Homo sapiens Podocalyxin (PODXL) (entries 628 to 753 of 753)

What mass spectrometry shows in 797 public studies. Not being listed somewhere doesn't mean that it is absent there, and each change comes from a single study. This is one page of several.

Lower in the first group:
- human iPSC-derived NGN2-induced glial-free excitatory neurons (igNeurons) differentiated from iPSCs | 9 days of differentiation vs undifferentiated iPSCs | 2.9x (n=3)
- human iPSC-derived NGN2-induced glial-free excitatory neurons (igNeurons) differentiated from iPSCs | day 40 neurons vs undifferentiated iPSCs | 9.5x (n=3)
- human iPSC-derived cells carrying doxycycline-inducible NGN2, cultured feeder-free | day 7 of neuronal induction vs undifferentiated iPSCs | 38x (n=3)
- human iPSC-derived cells carrying doxycycline-inducible NGN2, cultured feeder-free | day 14 of neuronal induction vs undifferentiated iPSCs | 19x (n=3)
- human ChiPS4 induced pluripotent stem cells | ML792 (400 nM, 48 h) vs DMSO vehicle | 1.9x (n=4)
- human iPSC-derived endothelial cells vs human induced pluripotent stem cells | iPSC-derived endothelial cells (day 21) vs undifferentiated iPSCs | 11x (n=3)
- human induced pluripotent stem cells differentiated into keratinocytes in culture | day 17 of differentiation vs day 0 | 8.9x (n=5)
- human induced pluripotent stem cells differentiated into keratinocytes in culture | passage 0 vs day 17 of differentiation | quantified only in Day 17 (n=5)
- human KOLF2.1J iPSCs differentiated into neurons in culture | day 3 of neuronal differentiation vs undifferentiated iPSCs | 7x (n=5)
- human KOLF2.1J iPSCs differentiated into neurons in culture | day 7 of neuronal differentiation vs undifferentiated iPSCs | quantified only in day 0 (n=5)
- human KOLF2.1J iPSCs differentiated into neurons in culture | day 10 of neuronal differentiation vs undifferentiated iPSCs | quantified only in day 0 (n=5)
- human KOLF2.1J iPSCs differentiated into neurons in culture | day 14 of neuronal differentiation vs undifferentiated iPSCs | quantified only in day 0 (n=5)
- human NGN3-inducible iPSC-derived neurons (NGN3m line) differentiated in culture | day 1 vs day 0 of doxycycline-induced NGN3 differentiation | 3.6x (n=3)
- human NGN3-inducible iPSC-derived neurons (NGN3m line) differentiated in culture | day 3 vs day 0 of doxycycline-induced NGN3 differentiation | 16x (n=3)
- human NGN3-inducible iPSC-derived neurons (NGN3m line) differentiated in culture | day 5 vs day 0 of doxycycline-induced NGN3 differentiation | 23x (n=3)
- human Ff-I01 iPSCs differentiated into hepatocyte-like cells in 2D culture | day 17 of differentiation vs day 0 iPSCs | 4.4x (n=2)
- human Ff-I01 iPSCs differentiated into hepatocyte-like cells in 2D culture | day 21 of differentiation vs day 0 iPSCs | 15x (n=3)
- iPSC-derived kidney organoids at day 20 of differentiation | hypoxia (1% O2, 48 h) vs normoxia at day 20 | 1.6x (n=4)
- kidney organoids differentiated from human induced pluripotent stem cells | day 34 vs day 22 of differentiation | 5.8x (n=3)
- human KM-12 colorectal cancer cells | 100 nM CG-428 (2 h) vs DMSO | 1.8x (n=3)
- immortalized human KM155C25 skeletal muscle satellite cells | differentiation day 1 (24 h) vs proliferating myoblasts (day -1) | 1.7x (n=3)
- immortalized human KM155C25 skeletal muscle satellite cells | differentiation day 2 (48 h) vs proliferating myoblasts (day -1) | 2x (n=3)
- immortalized human KM155C25 skeletal muscle satellite cells | differentiation day 3 (72 h) vs proliferating myoblasts (day -1) | 1.8x (n=3)
- immortalized human KM155C25 skeletal muscle satellite cells | differentiation day 4 (96 h) vs proliferating myoblasts (day -1) | 1.7x (n=3)
- fresh-frozen tumour tissue from patients with liver or bile duct cancers | hepatocellular carcinoma vs intrahepatic cholangiocarcinoma on normal liver | 3.1x (n=6)
- human LNCaP cells grown in charcoal-stripped serum medium | 10 nM R1881 vs ethanol vehicle | 2.8x (n=3)
- lung tissue of non-small cell lung cancer patients | lung tumor vs normal tumor-adjacent tissue | 5.2x (n=25)
- human LX2 hepatic stellate cells | 25% cell-free amniotic fluid vs none, both with TGFb | 1.5x (n=3)
- human MDA-MB-468 breast cancer cells | CD44 siRNA knockdown vs control | 1.3x (n=3)
- human MKL-1 Merkel cell carcinoma cells | TA shRNA knockdown vs wild type (10 days) | 1.6x (n=3)
- human MM1.S multiple myeloma cells | dexamethasone plus spironolactone 10 µM vs solvent control | 1.7x (n=4)
- human iPSC-derived patterned motor neurons | differentiation time point 10 vs time point 1 | 6.6x (n=2)
- primary human myotubes differentiated in culture from skeletal muscle myoblasts in serum-free medium | day 10 vs day 1 of differentiation, without IGF1 | 5.4x (n=4)
- primary human myotubes differentiated in culture from skeletal muscle myoblasts in serum-free medium | day 10 vs day 1 of differentiation, with IGF1 | 7.6x (n=4)
- neural progenitor cells differentiated from human induced pluripotent stem cells vs human induced pluripotent stem cells | neural progenitor cells vs pluripotent stem cells | 5.1x (n=6)
- 3D neural stem cell spheroids derived from human SBAD2 iPSCs by neural induction vs human SBAD2 induced pluripotent stem cells | day 21 neural stem cells vs day 0 iPSCs | 23x (n=5)
- human OE33 oesophageal adenocarcinoma cells | radioresistant OE33R vs parental radiosensitive OE33P | 2.6x (n=4)
- human PANC-1 pancreatic cancer cells | RMC-7977 (168 h) vs DMSO | 1.6x (n=3)
- pancreatic cells differentiated in vitro from human embryonic stem cell line HUES8 | day 59 duct-like organoids vs day 13 pancreatic progenitors | 24x (n=3)
- human PC-3 prostate cancer cells | long-term zinc treatment vs untreated | 4.7x (n=3)
- human POE Ewing sarcoma cells with doxycycline-inducible EWSR1-FLI1 shRNA | doxycycline-induced EWSR1-FLI1 knockdown vs untreated | 2.1x (n=3)
- human RC-K8 lymphoma cell clones | ZNF217 knockout vs wild type | 2.7x (n=4)
- human ReNcell neural stem cells differentiated into neurons | day 3 vs day 0 of neuronal induction, 2D culture | 1.8x (n=2)
- human ReNcell neural stem cells differentiated into neurons | day 8 vs day 0 of neuronal induction, 2D culture | 2.4x (n=2)
- human ReNcell neural stem cells differentiated into neurons | day 18 vs day 0 of neuronal induction, 2D culture | 2.9x (n=2)
- human ReNcell neural stem cells differentiated into neurons | day 3 vs day 0 of neuronal induction, 3D culture | 1.7x (n=2); this study has 2 more such comparisons
- human SH-SY5Y neuroblastoma cells | differentiation for 10 days vs undifferentiated, wild type | 1.7x (n=3)
- human SK-ES-1 Ewing sarcoma cells with doxycycline-inducible EWSR1-FLI1 shRNA | doxycycline-induced EWSR1-FLI1 knockdown vs untreated | 2x (n=3)
- human pluripotent stem cells differentiating into cerebral organoids | 1 day vs 0 min of differentiation | 1.4x (n=4)
- human pluripotent stem cells differentiating into cerebral organoids | 4 days vs 0 min of differentiation | 3.4x (n=4)
- human pluripotent stem cells differentiating into cerebral organoids | 8 days vs 0 min of differentiation | 3.8x (n=4)
- human SW620 colorectal adenocarcinoma cells vs human SW480 colorectal adenocarcinoma cells | SW620 vs SW480 cells | 2.7x (n=3)
- intact dorsal forebrain-enriched telencephalic organoids grown from human H9 embryonic stem cells | day 90 vs day 60 | 1.5x (n=3)
- human naive pluripotent stem cells differentiated in 2D culture toward trophectoderm | 2% DMSO vs N2B27 medium without DMSO | 2.6x
- human U1 promonocytic cells latently infected with HIV-1 | prostratin vs untreated | 1.4x (n=3)
- human U-2 OS osteosarcoma cells | 32 °C vs 37 °C in CPSF6 knockdown cells | 2.1x (n=4)
- human U937 promonocytic cells | prostratin vs untreated | 1.8x (n=3)
- human U937 promonocytic cells | DON plus prostratin vs untreated | 1.3x (n=3)
- urine of adult people | CKD stage 3 vs healthy controls | 3.4x (n=6)
- urine of adult people | CKD stage 5 vs healthy controls | 11x (n=6)
- urine of adult people | CKD stage 5 vs CKD stage 1 | 5.3x (n=9)
- urine of people in living kidney transplantation | recipients 4 weeks after transplantation vs donors before transplantation | 3.6x (n=23)
- urine of people in living kidney transplantation | recipients 1 year after transplantation vs donors before transplantation | 2.7x (n=4)

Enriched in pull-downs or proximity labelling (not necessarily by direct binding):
- streptavidin pull-downs from human 16HBE bronchial epithelial cells | CAR-BirA BioID vs control construct | quantified only in CAR-BirA (n=4)
- streptavidin pull-downs from human A2780 ovarian cancer cells expressing mycBirA* | mycBirA*-Rab11a vs mycBirA* alone | quantified only in Rab11a (n=4)
- streptavidin pull-downs from human A2780 ovarian cancer cells expressing mycBirA* | mycBirA*-Rab25 vs mycBirA* alone | quantified only in Rab25 (n=4)
- streptavidin pull-downs of biotinylated proteins from CD9-knockout human A549 lung epithelial cells | CD9-TurboID vs cytosolic TurboID, 30 min biotin | quantified only in CD9 uninfected 30 min (n=3)
- streptavidin pull-downs of biotinylated proteins from CD9-knockout human A549 lung epithelial cells | CD9-TurboID vs cytosolic TurboID, 60 min biotin | quantified only in CD9 uninfected 60 min (n=3)
- streptavidin pull-downs of biotinylated proteins from CD9-knockout human A549 lung epithelial cells | CD9-TurboID vs cytosolic TurboID, 240 min biotin | quantified only in CD9 uninfected 240 min (n=3)
- anti-HA Lyso-IP from human ARPE19 cells | TMEM192-HA Lyso-IP of wild type cells vs cells without HA tag | 4.2x (n=4)
- streptavidin pull-downs of surface proximity-biotinylated proteins from human BLM melanoma cells | anti-PD-L1 proximity biotinylation pull-down vs IgG1 isotype control | 4.8x (n=3)
- StcE E447D mucin pull-downs from human Capan-2 pancreatic cancer cell lysate vs human Capan-2 pancreatic cancer cell lysate | StcE E447D pull-down vs unenriched lysate | 2100x (n=3)
- streptavidin pull-downs from sucrose-gradient fractions of human cells expressing MyrPalm-BirA* | biotin vs no biotin in MyrPalm-BirA* cells | quantified only in MyrPalm plus biotin (n=3)
- streptavidin pull-downs from sucrose-gradient fractions of human cells expressing MyrPalm-BirA* vs streptavidin pull-downs from sucrose-gradient fractions of human cells expressing BirA* | MyrPalm-BirA* with biotin vs non-targeted BirA* | quantified only in MyrPalm plus biotin (n=2)
- avidin pull-downs from cultured human epithelial cells surface-labelled on ice | furan-biotin BF with NBS oxidation vs DMSO only | quantified only in BF + NBS (n=3)
- UV-crosslinked human HCT116 cells, RNA-crosslinked proteins released by targeted RNase H digestion | RNase H digestion of 28S rRNA vs no RNase H | 3.7x (n=5)
- streptavidin pull-downs of biotinylated proteins from human HEK293 cells | APEX2-CFTR WT pull-down vs non-transfected cells | quantified only in APEX2-CFTR WT (n=3)
- streptavidin pull-downs of biotinylated proteins from human HEK293 cells | TurboID-CFTR WT pull-down vs non-transfected cells | quantified only in TurboID-CFTR WT (n=4)
- streptavidin pull-downs of miniTurbo proximity labelling in human Flp-In T-REx 293 cells | LYN-miniTurbo pull-down vs GFP-miniTurbo, both DMSO | 3.2x (n=3)
- GFP-Trap pull-downs from human HEK293 cells overexpressing EGFP-tagged constructs | EGFP-MAST1 truncation mast27 pull-down vs EGFP alone | 17x (n=3)
- GFP-Trap pull-downs from human HEK293 cells overexpressing EGFP-tagged constructs | EGFP-MAST1 truncation mast116 pull-down vs EGFP alone | 13x (n=3)
- GFP-Trap pull-downs from human HEK293 cells overexpressing EGFP-tagged constructs | EGFP-MAST1 truncation mast168 pull-down vs EGFP alone | 12x (n=3)
- GlcNAz click-chemistry pull-downs from human HEK293T cells | GlcNAz labeling vs no GlcNAz | 6.9x (n=3)
- human 293T cells | organic solvent extraction followed by Ti4+-IMAC capture vs total cell lysate | quantified only in Ti4+-IMAC capture (n=3)
- cell surface of human 293T cells | biotinylated glycoproteins vs non-biotinylated background, TECPR2 mutant cells | 210x (n=4)
- anti-GFP pull-downs from human MCF-7 cells overexpressing GFP-tagged proteins vs anti-GFP pull-downs from human MCF-7 cells overexpressing GFP | GFP-TSPN6 pull-down vs GFP alone | quantified only in GFP-TSPN6 (n=4)
- StcE E447D mucin pull-downs from human OVCAR-3 ovarian cancer cell lysate vs human OVCAR-3 ovarian cancer cell lysate | StcE E447D pull-down vs unenriched lysate | 780x (n=3)
- streptavidin pull-downs from patient-derived glioblastoma culture U3047MG | endocytosed biotinylated capture vs control capture, hypoxia | 11x (n=3)
- GFP-Trap pull-downs from human PC3 prostate cancer cells | GFP-PODXL wild type pull-down vs GFP alone | 190x (n=3)
- GFP-Trap pull-downs from human PC3 prostate cancer cells | GFP-PODXL 4K>R pull-down vs GFP alone | 100x (n=3)
- GFP-Trap pull-downs from human PC3 prostate cancer cells sorted by surface PODXL | high-surface GFP-PODXL pull-down vs GFP alone | 37x (n=3)
- StcE E447D mucin pull-downs from human SK-BR-3 breast cancer cell lysate vs human SK-BR-3 breast cancer cell lysate | StcE E447D pull-down vs unenriched lysate | 1400x (n=3)
- streptavidin pull-downs from human U87MG glioma cells | endocytosed biotinylated capture vs control capture, hypoxia | quantified only in Endocytosed hypoxia (n=3)
- streptavidin pull-downs of biotinylated proteins from human umbilical vein endothelial cells (HUVEC) | Rab27a-APEX2 pull-down vs NES-APEX2 pull-down | 3.3x (n=3)
- streptavidin pull-downs of biotinylated proteins from human umbilical vein endothelial cells (HUVEC) | Rab3b-APEX2 pull-down vs NES-APEX2 pull-down | 2.3x (n=3)

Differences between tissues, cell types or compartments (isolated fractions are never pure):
- Homo sapiens | embryonal carcinoma cells vs foreskin fibroblasts | quantified only in EC cells (n=3)
- Homo sapiens | primary adipocytes vs stromal vascular fraction | 10x lower (n=7)
- cortical brain tissue of healthy adult humans | isolated cerebral vessels vs bulk cortical tissue | 38x higher (n=4)
- Homo sapiens | cultured fibroblasts vs cultured keratinocytes | quantified only in fibroblasts (n=5)
- Homo sapiens | embryonic stem cells vs foreskin fibroblasts | quantified only in hESCs (n=3)
- laser-capture microdissected formalin-fixed lung tissue from humans | epithelium overlying fibroblastic foci vs IPF alveoli | 10x lower (n=11)
- Homo sapiens | fibroblasts vs embryonic stem cells | 1.7x lower (n=3)
- laser-capture microdissected formalin-fixed lung tissue from humans | fibroblastic foci vs IPF alveoli | 3.9x lower (n=12)
- Homo sapiens | fibroblasts vs iPSCs | 4.8x lower (n=3)
- Homo sapiens | foreskin fibroblasts vs H9 embryonic stem cells | 3.8x lower (n=3)
- Homo sapiens | foreskin fibroblasts vs HS980 embryonic stem cells | 3.4x lower (n=3)
- Homo sapiens | immortalized HCMEC/D3 cells vs primary HBMVEC | 1.6x lower (n=3)
- Homo sapiens | HCT116 vs HCT15 cells, both with BSA vehicle | 1.8x lower (n=6)
- Homo sapiens HEK293F cells | nuclear fraction vs cytoplasmic fraction | 4.2x lower (n=4)
- Homo sapiens | hepatic stellate cells vs hepatocytes | quantified only in Stellate cells (n=3)
- Homo sapiens | HepG2 cells vs PH5CH hepatocytes | 83x lower (n=3)
- Homo sapiens | HLE cells vs PH5CH hepatocytes | 15x lower (n=3)
- Homo sapiens | HT-29 cells vs iPSCs | 5.7x lower (n=3)
- Homo sapiens | hiPS cells vs HEK293 cells, both carrying inducible KRAB-dCas9 | 100x higher (n=3)
- Homo sapiens iPSC-derived cortical neurons | neurites vs somata, wild-type ZNF804A | 6.1x lower (n=5)
- Homo sapiens | KURAMOCHI vs OVSAHO cells | 2.9x higher (n=6)
- Homo sapiens | KURAMOCHI vs NIHOVCAR3 cells | 10x higher (n=6)
- Homo sapiens | KURAMOCHI vs CAOV3 cells | 4.3x higher (n=6)
- sorted cells of the IDH1-mutant astrocytoma-derived line LGG275 after growth factor withdrawal | CD44-negative GLAST-negative oligodendrocyte-like cells vs CD44-positive GLAST-positive astrocyte-like cells | 3x lower (n=3)
- human neural stem cells | nucleus vs cytosol | 3x higher (n=4)
- Homo sapiens | RKO cells vs iPSCs | 13x lower (n=3)
- Homo sapiens cell surface | RS4;11 B-ALL cells vs EBV B lymphoblastoid cells | 40x higher (n=3)
- Homo sapiens | whole adipose tissue vs stromal vascular fraction | 1.5x lower (n=7)

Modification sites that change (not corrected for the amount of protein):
- K385 acetylation (O00592): human HAP1 cells | HDAC3 knockout with catalytically inactive HDAC3 vs wild type | 1.6x higher (n=3)
- K394 acetylation (O00592): human HAP1 cells | HDAC3 knockout with catalytically inactive HDAC3 vs wild type | 1.6x higher (n=3)
- S188 phosphorylation (O00592): human OVCAR5 ovarian cancer cells | cisplatin for 24 h vs untreated, V5 control cells | quantified only in V5 untreated (n=4)